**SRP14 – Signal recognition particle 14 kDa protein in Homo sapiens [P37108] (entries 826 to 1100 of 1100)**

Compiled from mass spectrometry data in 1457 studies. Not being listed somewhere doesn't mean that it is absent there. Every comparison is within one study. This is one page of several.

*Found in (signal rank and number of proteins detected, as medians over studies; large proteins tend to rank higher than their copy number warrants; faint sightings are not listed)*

- kidney tubulointerstitium: no. 3300 of 6800 (1 study)
- LM2 cells: no. 3500 of 7400 (1 study)
- liver spheroids: no. 3500 of 5900 (1 study)

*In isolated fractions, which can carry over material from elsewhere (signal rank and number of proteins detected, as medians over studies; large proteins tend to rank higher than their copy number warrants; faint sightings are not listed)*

- SU-DHL-5 cells, chromatin: no. 81 of 3400 (1 study)
- SK-MEL-147 cells, extracellular vesicles: no. 45 of 500 (1 study)
- THP-1 cells, culture medium: no. 93 of 2000 (1 study)
- HEK293 cells, nucleus: no. 84 of 1200 (1 study)
- iPSC-derived cardiac fibroblast matrix, decellularized extracellular matrix: no. 210 of 5700 (1 study)
- activated naive B cells, nucleus: no. 26 of 86 (1 study)
- MDA-MB-231 cells, nucleus: no. 200 of 4600 (1 study)
- MDA-MB-231 cells, membranes: no. 200 of 4300 (1 study)
- HL-60 cells, nucleus: no. 140 of 1900 (1 study)
- BEAS-2B cells, cytoplasm: no. 210 of 3800 (1 study)
- RT4 cells, amyloid fraction: no. 120 of 1300 (1 study)
- NGP cells, plasma membrane: no. 250 of 5500 (1 study)
- REH cells, nucleus: no. 130 of 1400 (1 study)
- naive pluripotent stem cells, chromatin: no. 260 of 5600 (1 study)
- Huh7 cells, polysomes: no. 110 of 990 (1 study)
- Huh7 cells, polysomes (Homo sapiens with Poliovirus): no. 110 of 990 (1 study)
- HEK293F cells, nucleus: no. 260 of 5100 (1 study)
- Huh7 cells, polysomes (Homo sapiens with Zika virus): no. 110 of 960 (1 study)
- HEK293F cells, cytoplasm: no. 280 of 5700 (1 study)
- HCT116 cells, nucleoli: no. 130 of 970 (1 study)
- neuroblastoma xenograft, plasma membrane: no. 260 of 4300 (1 study)
- HEK293F cells, sucrose cushion pellet: no. 190 of 2000 (1 study)
- NB-EBC1 cells, plasma membrane: no. 320 of 5000 (1 study)
- HEK293 cells, Sarkosyl-soluble fraction: no. 260 of 3300 (1 study)
- C91/PL cells, virions (Homo sapiens with Human T-lymphotropic virus 1): no. 220 of 2100 (1 study)
- virions (Zaire ebolavirus with Homo sapiens): no. 290 of 3300 (1 study)
- Huh7 cells, polysomes (Homo sapiens with Dengue virus): no. 150 of 880 (1 study)
- kidney organoids, cellular fraction: no. 340 of 4100 (1 study)
- fetal cortex cerebroids, cellular CHAPS-soluble fraction: no. 280 of 2700 (1 study)
- NBL-S cells, plasma membrane: no. 380 of 4800 (1 study)
- HEK293T cells, mitochondria: no. 290 of 2700 (1 study)
- HEK293F cells, microsomes: no. 340 of 3500 (1 study)
- SH-SY5Y cells, plasma membrane: no. 390 of 4600 (1 study)
- NLF cells, plasma membrane: no. 380 of 4300 (1 study)
- Jurkat cells, nucleus: no. 260 of 1900 (1 study)
- MDA-MB-231 cells, perchloric acid-soluble fraction: no. 140 of 540 (1 study)
- MIA PaCa-2 cells, membranes: no. 290 of 2300 (1 study)
- A549 cells, nucleus: no. 240 of 1500 (1 study)
- MDA-MB-231 cells, cytosol: no. 430 of 4200 (1 study)
- HEK293F cells, cytosol: no. 360 of 2900 (1 study)
- brain microvascular endothelial cells, extracellular vesicles: no. 370 of 2900 (1 study)
- HEK293T cells, gel filtration complex fractions: no. 280 of 1500 (1 study)
- HAP1 cells, nucleus: no. 350 of 2400 (1 study)
- myeloma plasma cells, cell surface: no. 320 of 2000 (1 study)
- KG-1a cells, SMA-resistant membranes: no. 370 of 2700 (1 study)
- U2OS cells, nucleus: no. 350 of 2300 (2 studies, 300 to 390)
- BLaER1 cells, chromatin: no. 500 of 4800 (1 study)
- SK-N-BE(2)-C cells, plasma membrane: no. 510 of 4900 (1 study)
- NCCIT cells, membranes: no. 430 of 3400 (1 study)
- IMR-90 cells, soluble fraction: no. 640 of 7100 (1 study)
- coronary artery endothelial cells, nucleus: no. 270 of 1200 (1 study)
- HEK293 cells, nucleoplasm: no. 480 of 3700 (2 studies, 390 to 580)
- U2OS cells, microtubule-enriched residue: no. 440 of 2800 (1 study)
- kidney organoids, extracellular matrix: no. 500 of 3500 (1 study)
- HD-MB03 cells, nucleus: no. 390 of 2200 (1 study)
- AC16 cells, extracellular vesicles: no. 390 of 2000 (1 study)
- OE21 cells, culture medium: no. 300 of 1200 (1 study)
- iPSC-derived motor neurons, synaptosomes: no. 510 of 3300 (1 study)
- U2OS cells, chromatin: no. 580 of 4400 (2 studies, 470 to 690)
- AMO-1 cells, cell surface: no. 520 of 3400 (1 study)
- LS1034 cells, culture medium: no. 680 of 5700 (1 study)
- retina, extracellular vesicles: no. 330 of 1300 (1 study)
- HIPEC cells, extracellular vesicles: no. 430 of 2200 (1 study)
- umbilical vein endothelial cells, mitochondria: no. 500 of 2900 (1 study)
- SK-N-AS cells, plasma membrane: no. 610 of 4400 (1 study)
- K562 cells, lysosomes: no. 580 of 3700 (1 study)
- stomach, ultrafiltrate below 10 kDa: no. 390 of 1700 (1 study)
- HIPEC cells, extracellular vesicles (Homo sapiens with Human betaherpesvirus 5): no. 450 of 2300 (1 study)
- pancreatic cancer cells, culture medium: no. 350 of 1300 (1 study)
- IMR-90 cells, insoluble fraction: no. 830 of 7300 (1 study)
- MM.1S cells, cell surface: no. 530 of 2900 (1 study)
- SH-SY5Y cells, extracellular neuromelanin-like granules: no. 430 of 1900 (1 study)
- HCT116 cells, membranes: no. 560 of 3100 (2 studies, 490 to 620)
- cerebral cortex, microvessels: no. 780 of 6100 (1 study)
- induced pluripotent stem cells, mitochondria-enriched membranes: no. 580 of 3300 (1 study)
- PC-3 cells, membranes: no. 680 of 4600 (1 study)
- MEG-01 cells, secretome: no. 500 of 2300 (1 study)
- SW480 cells, culture medium: no. 740 of 5100 (1 study)
- NCI-H358 tumoroids, extracellular matrix extract: no. 520 of 2500 (1 study)
- LoVo cells, culture medium: no. 480 of 2100 (1 study)
- pancreatic cancer stem cells, culture medium: no. 400 of 1400 (1 study)
- HCT116 cells, cytoplasm: no. 610 of 3200 (1 study)
- HCT116 cells, nucleus: no. 640 of 3500 (3 studies, 410 to 650)
- glioblastoma cells, mitochondria-associated membranes: no. 960 of 7500 (1 study)
- KM12L4a cells, culture medium: no. 580 of 2700 (1 study)
- umbilical vein endothelial cells, mitochondria (Homo sapiens with Acinetobacter baumannii): no. 560 of 2600 (1 study)
- U2OS cells, mitochondrial membranes: no. 670 of 3600 (1 study)
- RPE1 cells, DNA-protein cross-links: no. 530 of 2200 (1 study)
- MIA PaCa-2 cells, soluble fraction: no. 510 of 2000 (1 study)
- HEK293 cells, soluble fraction: no. 760 of 4300 (1 study)
- IMR-5 cells, plasma membrane: no. 780 of 4500 (1 study)
- U937 cells, culture medium: no. 530 of 2100 (1 study)
- Kelly cells, plasma membrane: no. 680 of 3400 (1 study)
- fetal cortex cerebroids, soluble ECM fraction: no. 620 of 2800 (1 study)
- HEK293 cells, mitochondria: no. 860 of 5200 (2 studies, 410 to 1300)
- WI-26 fibroblasts, culture medium: no. 540 of 2000 (1 study)
- KBM-7 cells, chromatin: no. 700 of 3200 (1 study)
- foreskin fibroblasts, cytoplasm: no. 960 of 5900 (1 study)
- HCT116 cells, culture medium: no. 640 of 2400 (1 study)
- U2OS cells, mitochondria-enriched membranes: no. 820 of 3900 (1 study)
- rhabdomyosarcoma cells, membranes: no. 890 of 4500 (1 study)
- 16HBE14o- cells, microvesicles: no. 820 of 3800 (1 study)
- A549 cells, early endosomes (Homo sapiens with Influenza A virus): no. 1200 of 7400 (1 study)
- COLO 205 cells, culture medium: no. 660 of 2200 (1 study)
- angular gyrus, Sarkosyl-soluble fraction: no. 900 of 4000 (1 study)
- C-33 A cells, cytoplasm: no. 680 of 2300 (1 study)
- fibroblasts, nucleus: no. 1200 of 6600 (1 study)
- LAPC-4 cells, extracellular vesicles: no. 1100 of 5600 (1 study)
- metastatic melanoma tissue, extracellular vesicles: no. 1200 of 6000 (1 study)
- fibroblasts, nucleus (Homo sapiens with Murine respirovirus): no. 1200 of 6600 (1 study)
- ARPE-19 cells, early endosomes: no. 760 of 2600 (1 study)
- HEK293 cells, chromatin: no. 1000 of 4500 (1 study)
- HEK293 cells, cytosol: no. 900 of 3500 (1 study)
- Jurkat cells, extracellular vesicles: no. 990 of 4100 (2 studies, 990 to 1000)
- iPSC-derived astrocytes, extracellular vesicles (Homo sapiens with JC polyomavirus): no. 940 of 3600 (1 study)
- pancreatic ductal adenocarcinoma cells, secretome: no. 880 of 3100 (1 study)
- HEK293 cells, polysome fractions 9-10: no. 850 of 2900 (1 study)
- L363 cells, cell surface: no. 870 of 3000 (1 study)
- BEAS-2B cells, nucleus: no. 980 of 3600 (1 study)
- lung cancer cell lines, culture medium: no. 1100 of 4100 (1 study)
- HEK293T cells, extracellular vesicles: no. 1100 of 4200 (1 study)
- liver, low-speed pellet: no. 1000 of 3600 (1 study)
- brain white matter, myelin: no. 1200 of 4600 (1 study)
- colorectal cancer cell lines, culture medium: no. 1100 of 4100 (1 study)
- iPSC-derived astrocytes, extracellular vesicles: no. 1100 of 3600 (1 study)
- liver, microsomes: no. 1100 of 3800 (1 study)
- fibroblasts, organelles: no. 1500 of 6700 (1 study)
- HEK293T cells, microsomes: no. 1400 of 6400 (1 study)
- fibroblasts, cytosol (Homo sapiens with Murine respirovirus): no. 1400 of 5900 (1 study)
- foreskin fibroblasts, nucleus: no. 1200 of 4500 (1 study)
- pancreatic cancer cell lines, culture medium: no. 1200 of 4100 (1 study)
- fibroblasts, cytosol: no. 1500 of 6100 (1 study)
- fibroblasts, organelles (Homo sapiens with Murine respirovirus): no. 1600 of 6700 (1 study)
- engineered vascular tissue, ECM-enriched extract (guanidine): no. 1900 of 7800 (1 study)
- A549 cells, late endosomes (Homo sapiens with Influenza A virus): no. 1800 of 7200 (1 study)
- engineered vascular tissue, soluble extract: no. 2000 of 8100 (1 study)

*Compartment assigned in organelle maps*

- nucleus (UniProt gives cytoplasm): NCI-H1975 cells, NCI-H2009 cells, U2OS cells, THP-1 cells, CFBE41o- cells

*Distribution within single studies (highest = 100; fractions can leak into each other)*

- embryoid bodies 100, induced pluripotent stem cells 68, foreskin fibroblasts 46
- embryoid bodies 100, embryonic stem cells 87, foreskin fibroblasts 38
- embryoid bodies 100, embryonic stem cells 91, foreskin fibroblasts 52
- SUP-B15 cells cell surface 100, RS4;11 cells cell surface 98, REH cells cell surface 96, EBV B lymphoblastoid cells cell surface 51, down to TOM-1 cells cell surface 22
- KG-1a cells 100, HEL92.1.7 cells 89, SET-2 cells 82, NB4 cells 80, down to HL-60 cells 29
- TT cells 100, COR-L24 cells 48, KYSE-270 cells 47, SU.86.86 cells 38
- embryonic stem cells 100, 2102Ep cells 27, foreskin fibroblasts 5
- lateral ganglionic eminence 100, medial ganglionic eminence 93, cerebral cortex 81, striatum 59, down to spinal cord 26
- MKN cells 100, NUGC cells 23
- induced pluripotent stem cells 100, iPSC-derived endothelial cells 47, HUVEC 39
- Hep3B cells 100, HuH-1 cells 89, PH5CH hepatocytes 78, SNU-182 cells 72, down to SNU-387 cells 26
- MIA PaCa-2 cells 100, PANC-1 cells 63, Panc 10.05 cells 63, SW1990 cells 55, down to AsPC-1 cells 46
- Hep3B cells 100, HuH-1 cells 90, PH5CH cells 77, PLC/PRF/5 cells 72, down to PH5CM-LTb1 cells 25
- NCI-H23 cells culture medium 100, NCI-H1437 cells culture medium 55, NCI-H1975 cells culture medium 45
- SK-OV-3 cells 100, A2780 cells 79, IGROV1 cells 78, NIH:OVCAR-3 cells 71, down to CaOV3 cells 38
- fractions of HEK293T cells: microsomes 100, REEP5-positive ER membrane vesicles 41, whole 40
- fractions of HEK293T cells: microsomes 100, whole 47, SEC61b-positive ER membrane vesicles 42

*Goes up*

- human A549 cells; NS1 G184R vs NS1 G184 virus (dsRNA-binding mutant, F103/M106 background): 1.7× (n=6)
- primary human brain astrocytes cultured from healthy cortical tissue; HIV-1 and SARS-CoV-2 co-infection vs mock: 1.4× (n=3)
- human C3A hepatocellular carcinoma cells; 3D culture vs 2D culture: 1.5× (n=3)
- extracellular vesicles isolated from the interstitium of human colon tissue; colon tumour vs non-tumour mucosa: 2× (n=10)
- cultured human cells; FBL knockdown vs scrambled control, 48 h: 1.4× (n=3)
- cultured human cells; FBL knockdown vs scrambled control, 96 h: 1.5× (n=3)
- embryoid bodies differentiated from human hi12 iPSCs vs human hi12 induced pluripotent stem cells; embryoid bodies vs iPSCs: 1.4× (n=3)
- left ventricular heart tissue of humans; Barth syndrome vs non-failing donors: 1.5× (n=13)
- human HEK293T cells; POMGNT1 knockout vs wild type: 3.1× (n=5)
- hepatic progenitor cells (day 9 of differentiation) derived from human embryonic stem cells; HNF4A DNA-binding domain deletion vs wild type, at day 9: 1.9× (n=4)
- immature hepatocytes (day 16 of differentiation) derived from human embryonic stem cells; HNF4A DNA-binding domain deletion vs wild type, at day 16: 1.7× (n=4)
- secretome (conditioned medium) of human Huh-7 cells; 5 uM alpha-amanitin (24 h) vs DMSO control: 1.4× (n=2)
- human induced pluripotent stem cells 201B7 vs human dermal fibroblasts HDF1388 in culture; iPSC 201B7 vs parental dermal fibroblasts: 2.1× (n=3)
- small extracellular vesicles from the supernatant of human iPSC-derived astrocytes; JC polyomavirus infection (day 14) vs mock infection: 1.6× (n=4)
- small extracellular vesicles from the supernatant of human iPSC-derived astrocytes; JC polyomavirus infection (day 21) vs mock infection: 1.6× (n=4)
- small extracellular vesicles from the supernatant of human iPSC-derived astrocytes; JC polyomavirus infection (day 28) vs mock infection: 1.6× (n=4)
- liver tissue from patients with hepatocellular carcinoma; hepatocellular carcinoma tumor vs adjacent non-tumor tissue: 2.2× (n=124)
- formalin-fixed paraffin-embedded liver tissue from patients with hepatocellular carcinoma; lymphocyte-rich hepatocellular carcinoma vs adjacent normal tissue: 1.8× (n=13)
- RIPA-insoluble protein fraction of human liver tissue; severe alcohol-related hepatitis vs healthy liver: 1.9× (n=11)
- human MCF-7 breast cancer cells FACS-sorted from 3D spheroids; co-culture with neural progenitor cells vs spheroids alone: 1.3× (n=4)
- WHO grade I meningioma tumour tissue from patients; formalin-fixed paraffin-embedded vs fresh frozen preservation: 1.6× (n=8)
- extracellular vesicles secreted by human MOLM-14 acute myeloid leukemia cells; 100 nM crenolanib vs DMSO control: 1.3× (n=3)
- extracellular vesicles secreted by human MOLM-14 acute myeloid leukemia cells; 10 nM crenolanib plus 50 nM HPI-1 vs DMSO control: 1.3× (n=3)
- human NB1 neuroblastoma cells; ALKAL2 with lorlatinib vs ALKAL2 alone, 24 h: 1.3× (n=2)
- human SKOV3 ovarian cancer cells; PIK3R2 siRNA vs nonspecific siRNA: 2.9× (n=3)
- formalin-fixed paraffin-embedded soft tissue sarcoma tumours from patients; synovial sarcoma vs undifferentiated pleomorphic sarcoma: 2.2× (n=8)
- human pluripotent stem cells differentiating into cerebral organoids; 8 days vs 0 min of differentiation: 1.3× (n=4)
- formalin-fixed paraffin-embedded testis biopsies from men with azoospermia; Sertoli cell only syndrome vs obstructive azoospermia with normal spermatogenesis: 1.8× (n=9)
- human UM-Chor1 chordoma cells expressing Cas9; TBXT-inhibiting DARPin D4 vs control DARPin E3_5, both with non-targeting sgRNA: 2.1× (n=3)
- human UM-Chor1 chordoma cells expressing Cas9; TBXT-inhibiting DARPin D4 vs control DARPin E3_5, both with IGFBP3 knockout: 1.6× (n=3)
- uterine fibroid tissue from women undergoing surgery vs uterine myometrium tissue from women undergoing surgery for uterine fibroids; fibroid vs myometrium: 1.4× (n=39)

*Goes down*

- human A375 melanoma cells; melanoma conditioned medium (20%, 24 h) vs untreated: 2.2× (n=3)
- human A549 lung carcinoma cells (lysate); actinomycin D + nutlin-3a vs untreated: 2.2× (n=3)
- high-abundance-protein-depleted serum from adult humans; COVID-19 patients vs healthy controls: 1.7× (n=7)
- human BT-549 breast cancer cells vs human MCF-10A breast epithelial cells; BT-549 triple-negative breast cancer cells vs non-tumorigenic MCF-10A cells: 1.8× (n=9)
- chronically stimulated human primary CD8+ T cells expanded in culture; TWS119 (7 µmol/L) vs DMSO: 1.6× (n=3)
- human cerebral organoids derived from stem cells; day 120 vs day 0 of differentiation: 1.3× (n=4)
- differentiated epithelial cells of human colon organoids grown in vitro vs stem cells of human colon organoids grown in vitro; differentiated cells vs stem cells: 1.6× (n=3)
- human neural stem cells differentiated in culture for 14 days vs human neural stem cells in culture; 14 days of differentiation (PBS) vs undifferentiated: 1.7× (n=3)
- human neocortex-derived neuroepithelial stem cell cultures; 60 days of differentiation vs undifferentiated stem cells: 2.1× (n=3)
- human neocortex-derived neuroepithelial stem cell cultures; 90 days of differentiation vs undifferentiated stem cells: 1.8× (n=3)
- human neocortex-derived neuroepithelial stem cell cultures; 120 days of differentiation vs undifferentiated stem cells: 1.6× (n=2)
- human HEK293 cells; CC-885 (1 µM, 24 h) vs DMSO: 1.3× (n=3)
- human HEK293T cells; MG132 vs DMSO in complete medium: 1.6× (n=4)
- differentiated human HepaRG hepatocyte-like cells; low-dose deoxynivalenol vs DMSO vehicle: 2.1× (n=4)
- differentiated human HepaRG hepatocyte-like cells; middle-dose deoxynivalenol vs DMSO vehicle: 2.3× (n=4)
- differentiated human HepaRG hepatocyte-like cells; high-dose deoxynivalenol vs DMSO vehicle: 2.6× (n=4)
- human induced pluripotent stem cells undergoing hepatogenic differentiation; day 12 of hepatogenic differentiation vs day 0 undifferentiated: 2.1× (n=4)
- 3D spheroids of primary human hepatocytes; serum-free substitute vs fetal bovine serum at seeding, 3 weeks culture: 1.5× (n=4)
- human IMR-32 neuroblastoma cells stably transduced with shRNA lentivirus; PHLDA1 silencing vs control shRNA: 1.8× (n=5)
- proliferative early-passage human IMR90 lung fibroblasts; serum starvation (0.01% FBS, 1 day) vs complete medium: 1.5× (n=3)
- human hiPSC-derived Ngn2-induced neurons vs human hiPSCs; Ngn2-induced neurons (18 days) vs hiPSCs: 2.2× (n=2)
- H9 human embryonic stem cells differentiating into induced neurons by NGN2 induction; day 1 vs day 0 of neuronal differentiation: 1.4× (n=2)
- H9 human embryonic stem cells differentiating into induced neurons by NGN2 induction; day 8 vs day 0 of neuronal differentiation: 1.4× (n=2)
- H9 human embryonic stem cells differentiating into induced neurons by NGN2 induction; day 10 vs day 0 of neuronal differentiation: 1.4× (n=2)
- human iPSC-derived NGN2-induced glial-free excitatory neurons (igNeurons) differentiated from iPSCs; day 15 vs day 9 of differentiation: 1.9× (n=3)
- human iPSC-derived NGN2-induced glial-free excitatory neurons (igNeurons) differentiated from iPSCs; day 40 neurons vs undifferentiated iPSCs: 3× (n=3)
- human iPSC-derived cardiomyocytes; day 60 vs day 5 of maturation, wild type: 2.5× (n=3)
- human iPSC-derived cardiomyocytes; day 60 vs day 5 of maturation, cTnC D65A mutant: 5.6× (n=3)
- human iPSC-derived endothelial cells vs human induced pluripotent stem cells; iPSC-derived endothelial cells (day 21) vs undifferentiated iPSCs: 2.1× (n=3)
- human KOLF2.1J iPSCs differentiated into neurons in culture; day 28 of neuronal differentiation vs undifferentiated iPSCs: 1.5× (n=5)
- human iPSC-derived (KOLF2.1J) neurons differentiated for 21 days; HSV-1 (MOI 1, 5 days) vs mock infection: 1.7× (n=3)
- human Ff-I01 iPSCs differentiated into hepatocyte-like cells in 2D culture; day 17 of differentiation vs day 0 iPSCs: 1.7× (n=2)
- human Ff-I01 iPSCs differentiated into hepatocyte-like cells in 2D culture; day 21 of differentiation vs day 0 iPSCs: 1.5× (n=3)
- human jejunal enteroids derived from adult stem cells; apical-out suspension culture vs Matrigel culture, both in differentiation medium for 6 days: 1.9× (n=4)
- human K029A melanoma cells; chronic BRAF-inhibitor resistant vs parental, both DMSO-treated: 1.5× (n=3)
- lysosomes isolated by Lyso-IP from human K562 CRISPRi cells (total lysosomal extract); ATP6V1E1 knockdown vs non-targeting control: 1.5× (n=3)
- monocyte-derived myeloid cells from healthy human blood donors vs monocytes from healthy human blood donors; M1 macrophages vs monocytes: 1.7× (n=3)
- monocyte-derived myeloid cells from healthy human blood donors vs monocytes from healthy human blood donors; M2 macrophages vs monocytes: 1.6× (n=3)
- human MDA-MB-231 breast cancer cells; palbociclib (7 days) vs DMSO, in serum-containing medium: 1.8× (n=2)
- human MDA-MB-231 breast cancer cells; palbociclib (7 days) vs DMSO, serum-free medium for the last 24 h: 1.5× (n=3)
- human MDA-MB-231 breast cancer cells; Melbourne Medium vs conventional DMEM, both in 2D culture: 1.7× (n=4)
- human MO3.13 oligodendroglial cell line; PMA vs untreated: quantified only in Control (n=3)
- formalin-fixed paraffin-embedded pancreas tissue from people; pancreatic ductal adenocarcinoma vs normal: 1.9× (n=9)
- pancreatic cells differentiated in vitro from human embryonic stem cell line HUES8; day 59 duct-like organoids vs day 13 pancreatic progenitors: 1.5× (n=3)
- human ReNcell neural stem cells differentiated into neurons; day 18 vs day 0 of neuronal induction, 3D culture: 1.7× (n=2)
- human RPE1 cells arrested in G1 with palbociclib; palbociclib 6 days vs 2 days: 1.4× (n=3)
- human SH-SY5Y neuroblastoma cells; FT671 vs DMSO, undifferentiated: 1.5× (n=3)
- human SH-SY5Y neuroblastoma cells; retinoic acid in 10% FBS for 6 days vs undifferentiated: 1.8× (n=3)
- human SH-SY5Y neuroblastoma cells; retinoic acid then retinoic acid plus TPA in 10% FBS for 6 days vs undifferentiated: 1.8× (n=3)
- human SH-SY5Y neuroblastoma cells; retinoic acid then retinoic acid plus TPA in 3% FBS for 6 days vs undifferentiated: 1.5× (n=3)
- full-thickness skin biopsies from leg wounds of healthy older adults; 2 days after wounding vs 1 day after wounding: 1.8× (n=14)
- full-thickness skin biopsies from leg wounds of healthy older adults; 7 days after wounding vs 1 day after wounding: 1.5× (n=14)
- human U-2 OS osteosarcoma cells; CPSF6 knockdown vs non-silencing control, both at 37 °C: 2.9× (n=4)
- human U-2 OS osteosarcoma cells; CPSF6 knockdown vs non-silencing control, both at 32 °C: 2.5× (n=4)
- human U-2 OS osteosarcoma cells; CPSF6 knockdown vs non-silencing control, both at 39 °C: 3.2× (n=4)
- human U937 promonocytic cells; DON plus prostratin vs untreated: 1.3× (n=3)
- human WI-38 fibroblast cells; aging vs control: 1.8×

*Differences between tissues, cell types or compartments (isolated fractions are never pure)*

- Homo sapiens; embryonal carcinoma cells vs foreskin fibroblasts: 5.5× higher (n=3)
- Homo sapiens A549 cells; late vs early endosomes, infected without amphotericin B: 1.8× lower (n=3)
- extracellular vesicles isolated by density gradient from postmortem brain tissue of individuals with Alzheimer's disease; density fraction 8 vs fraction 1: 2.2× lower (n=5)
- archival FFPE triple-negative breast cancer tissue, laser-microdissected cellular neighborhoods; immune-enriched vs tumor-enriched cellular neighborhood: 1.6× lower (n=4)
- Homo sapiens culture medium; CAF secretome vs colorectal cancer cell secretome: 1.4× lower (n=9)
- Homo sapiens CD4+ T cells; nucleus vs cytosol, resting cells: 1.5× higher (n=3)
- Homo sapiens CD4+ T cells; membrane/organelle fraction vs cytosol, resting cells: 2.1× higher (n=3)
- Homo sapiens cultured cells; nucleus vs cytoplasm in mock-infected cells: 6.2× higher (n=4)
- Homo sapiens; embryonic stem cells vs foreskin fibroblasts: 21× higher (n=3)
- Homo sapiens; fibroblasts vs iPSCs: 1.4× lower (n=3)
- Homo sapiens; foreskin fibroblasts vs H9 embryonic stem cells: 2.3× lower (n=3)
- Homo sapiens; foreskin fibroblasts vs HS980 embryonic stem cells: 1.8× lower (n=3)
- human HEK293T cells expressing cleavable epitope-tagged REEP5; microsomes vs cell lysate: 2.4× higher (n=3)
- human HEK293T cells expressing cleavable epitope-tagged SEC61b; microsomes vs cell lysate: 2.1× higher (n=3)
- Homo sapiens; HUVECs vs iPSCs: 2.2× lower (n=3)
- Homo sapiens; hiPS cells vs HEK293 cells, both carrying inducible KRAB-dCas9: 1.7× higher (n=3)
- extracellular vesicles from conditioned medium of human Jurkat cells; 100,000 g pellet vs 10,000 g pellet: 1.8× lower (n=3)
- Homo sapiens; KURAMOCHI vs OVSAHO cells: 1.6× lower (n=6)
- Homo sapiens; KURAMOCHI vs NIHOVCAR3 cells: 1.5× lower (n=6)
- sorted cells of the IDH1-mutant astrocytoma-derived line LGG275 after growth factor withdrawal; CD44-negative GLAST-negative oligodendrocyte-like cells vs CD44-positive GLAST-positive astrocyte-like cells: 1.9× higher (n=3)
- serum-free conditioned medium of human MRC5 lung fibroblasts; extracellular vesicle fraction vs soluble factor fraction: 13× higher (n=5)
- Homo sapiens; RKO cells vs iPSCs: 1.3× lower (n=3)
- formalin-fixed paraffin-embedded mid-gestation human fetal brain tissue (14-16 gestational weeks); spinal cord vs cerebral cortex: 3× lower (n=6)
- human SW480 colorectal cancer cells; small extracellular vesicles vs cell lysate: 2.9× lower (n=3)
- human SW620 colorectal cancer cells; small membrane-bound remnants vs cell lysate: 2.3× lower (n=3)

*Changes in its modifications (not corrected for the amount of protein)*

- S25 phosphorylation (P37108): human DLD-1 cells; 10% serum (10 min) vs untreated: 3.9× lower (n=4)
- T45 phosphorylation (P37108): human BL-2 Burkitt lymphoma cells; 30 min anti-IgM stimulation vs unstimulated, both with DMSO solvent: 1.5× higher (n=2)
- T45 phosphorylation (P37108): human PANC-1 pancreatic carcinoma cells; vvDD-IL2 vaccinia virus infection vs mock: 3.7× higher (n=4)
- Y27 tyrosine phosphorylation (P37108): human TMD8 B-cell lymphoma cells expressing analog-sensitive CSK-T266G; 3-IB-PP1 (15 min) vs DMSO: 1.6× lower (n=2)
- Y27 tyrosine phosphorylation (P37108): human TMD8 B-cell lymphoma cells; CSK inhibitor (15 min) vs DMSO: 1.8× lower (n=3)